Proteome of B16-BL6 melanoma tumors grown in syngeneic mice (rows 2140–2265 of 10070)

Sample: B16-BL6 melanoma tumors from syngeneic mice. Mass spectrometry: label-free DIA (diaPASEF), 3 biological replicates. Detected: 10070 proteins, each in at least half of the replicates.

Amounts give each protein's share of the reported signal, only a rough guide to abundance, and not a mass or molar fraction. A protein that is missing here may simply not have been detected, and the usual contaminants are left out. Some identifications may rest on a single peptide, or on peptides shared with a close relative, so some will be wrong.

| gene name | accession | share (ppm) | seen in |
| --- | --- | --- | --- |
| Plcg1 | Q62077 | 66 | 3/3 |
| Armc10 | Q9D0L7 | 66 | 3/3 |
| Aldh6a1 | Q9EQ20 | 66 | 3/3 |
| Cavin1 | O54724 | 66 | 3/3 |
| Nup160 | Q9Z0W3 | 66 | 3/3 |
| Dock7 | Q8R1A4 | 66 | 3/3 |
| Mrps18b | Q99N84 | 66 | 3/3 |
| Seh1l | Q8R2U0 | 66 | 3/3 |
| Ykt6 | Q9CQW1 | 66 | 3/3 |
| Psma2 | P49722 | 66 | 3/3 |
| Yipf3 | Q3UDR8 | 66 | 3/3 |
| Epha3 | P29319 | 65 | 3/3 |
| Nup35 | Q8R4R6 | 65 | 3/3 |
| Ftsj3 | Q9DBE9 | 65 | 3/3 |
| Wdr6 | Q99ME2 | 65 | 3/3 |
| Tubb1 | A2AQ07 | 65 | 3/3 |
| Nisch | Q80TM9 | 65 | 3/3 |
| Smarcb1 | Q9Z0H3 | 65 | 3/3 |
| Top2a | Q01320 | 65 | 3/3 |
| Ehd4 | Q9EQP2 | 65 | 3/3 |
| Afg3l1 | Q920A7 | 65 | 3/3 |
| Hnrnpul1 | Q8VDM6 | 65 | 3/3 |
| Utp18 | Q5SSI6 | 65 | 3/3 |
| Septin8 | Q8CHH9 | 65 | 3/3 |
| Thrb | P37242 | 65 | 2/3 |
| Rad21 | Q61550 | 65 | 3/3 |
| Wdr12 | Q9JJA4 | 65 | 3/3 |
| Tsfm | Q9CZR8 | 65 | 3/3 |
| Bin1 | O08539 | 65 | 3/3 |
| Clgn | P52194 | 65 | 3/3 |
| Slk | O54988 | 65 | 3/3 |
| Ddah1 | Q9CWS0 | 65 | 3/3 |
| Rbm28 | Q8CGC6 | 64 | 3/3 |
| Stx18 | Q8VDS8 | 64 | 3/3 |
| Rcc1 | Q8VE37 | 64 | 3/3 |
| Pdia5 | Q921X9 | 64 | 3/3 |
| Ttc1 | Q91Z38 | 64 | 3/3 |
| Srpk1 | O70551 | 64 | 3/3 |
| Lman2l | P59481 | 64 | 3/3 |
| Mrpl11 | Q9CQF0 | 64 | 3/3 |
| Srpk2 | O54781 | 64 | 3/3 |
| Slc12a9 | Q99MR3 | 64 | 3/3 |
| Zw10 | O54692 | 64 | 3/3 |
| Rnf126 | Q91YL2 | 64 | 3/3 |
| Nip7 | Q9CXK8 | 64 | 3/3 |
| Niban2 | Q8R1F1 | 64 | 3/3 |
| Mecr | Q9DCS3 | 64 | 3/3 |
| Pak2 | Q8CIN4 | 64 | 3/3 |
| Ppat | Q8CIH9 | 64 | 3/3 |
| Met | P16056 | 64 | 3/3 |
| Tmem160 | Q9D938 | 64 | 3/3 |
| Ubap2l | Q80X50 | 64 | 3/3 |
| Hnrnpll | Q921F4 | 64 | 3/3 |
| Nup214 | Q80U93 | 64 | 3/3 |
| Pi4k2b | Q8CBQ5 | 63 | 3/3 |
| Map2k4 | P47809 | 63 | 3/3 |
| Rbfox2 | Q8BP71 | 63 | 3/3 |
| Itgb2 | P11835 | 63 | 3/3 |
| Nt5c3a | Q9D020 | 63 | 3/3 |
| Kif2a | P28740 | 63 | 3/3 |
| Sf3b4 | Q8QZY9 | 63 | 3/3 |
| Thoc6 | Q5U4D9 | 63 | 3/3 |
| Renbp | P82343 | 63 | 3/3 |
| Lsm4 | Q9QXA5 | 63 | 3/3 |
| Ptpn23 | Q6PB44 | 63 | 3/3 |
| Rexo2 | Q9D8S4 | 63 | 3/3 |
| Mrpl53 | Q9D1H8 | 63 | 3/3 |
| Prickle1 | Q3U5C7 | 63 | 3/3 |
| Slc33a1 | Q99J27 | 63 | 3/3 |
| Nucb2 | P81117 | 63 | 3/3 |
| Ggt1 | Q60928 | 63 | 3/3 |
| Tm9sf1 | Q9DBU0 | 63 | 3/3 |
| Tomm6 | Q9CQN3 | 63 | 3/3 |
| Stat3 | P42227 | 63 | 3/3 |
| Galc | P54818 | 63 | 3/3 |
| Ufm1 | P61961 | 63 | 3/3 |
| Tars2 | Q3UQ84 | 63 | 3/3 |
| Swap70 | Q6A028 | 63 | 3/3 |
| Brk1 | Q91VR8 | 63 | 3/3 |
| Rars2 | Q3U186 | 63 | 3/3 |
| Prkacb | P68181 | 63 | 3/3 |
| Fitm2 | P59266 | 63 | 3/3 |
| Hacd3 | Q8K2C9 | 62 | 3/3 |
| Esyt2 | Q3TZZ7 | 62 | 3/3 |
| Alg9 | Q8VDI9 | 62 | 3/3 |
| Erbb2 | P70424 | 62 | 3/3 |
| Tspan31 | Q9CQ88 | 62 | 3/3 |
| Rrm2 | P11157 | 62 | 3/3 |
| Naxd | Q9CZ42 | 62 | 3/3 |
| Cbr2 | P08074 | 62 | 3/3 |
| Pttg1ip | Q8R143 | 62 | 3/3 |
| Htatip2 | Q9Z2G9 | 62 | 3/3 |
| Cmtm7 | Q9ESD6 | 62 | 3/3 |
| Slc30a4 | O35149 | 62 | 3/3 |
| Ppil1 | Q9D0W5 | 62 | 3/3 |
| Ik | Q9Z1M8 | 62 | 3/3 |
| Map2k1 | P31938 | 62 | 3/3 |
| Mccc1 | Q99MR8 | 62 | 3/3 |
| Stub1 | Q9WUD1 | 62 | 3/3 |
| Mrpl14 | Q9D1I6 | 62 | 3/3 |
| Noc2l | Q9WV70 | 62 | 3/3 |
| Tmem41b | Q8K1A5 | 62 | 3/3 |
| Vamp7 | P70280 | 62 | 3/3 |
| Cpsf1 | Q9EPU4 | 62 | 3/3 |
| Eci2 | Q9WUR2 | 61 | 3/3 |
| Smpd4 | Q6ZPR5 | 61 | 3/3 |
| Dctn1 | O08788 | 61 | 3/3 |
| Mtrex | Q9CZU3 | 61 | 3/3 |
| Eps8l1 | Q8R5F8 | 61 | 3/3 |
| Nxf1 | Q99JX7 | 61 | 3/3 |
| Ncapd2 | Q8K2Z4 | 61 | 3/3 |
| Kpna1 | Q60960 | 61 | 3/3 |
| Dnajc8 | Q6NZB0 | 61 | 3/3 |
| Cul3 | Q9JLV5 | 61 | 3/3 |
| Cstf3 | Q99LI7 | 61 | 3/3 |
| Cdc42bpb | Q7TT50 | 61 | 3/3 |
| Mrpl19 | Q9D338 | 61 | 3/3 |
| Rbm10 | Q99KG3 | 61 | 3/3 |
| Mrps25 | Q9D125 | 61 | 3/3 |
| F3 | P20352 | 61 | 3/3 |
| Atox1 | O08997 | 61 | 3/3 |
| Pdxk | Q8K183 | 60 | 3/3 |
| Tmem30a | Q8VEK0 | 60 | 3/3 |
| Mrpl45 | Q9D0Q7 | 60 | 3/3 |
| Fam114a2 | Q8VE88 | 60 | 3/3 |
| Aimp1 | P31230 | 60 | 3/3 |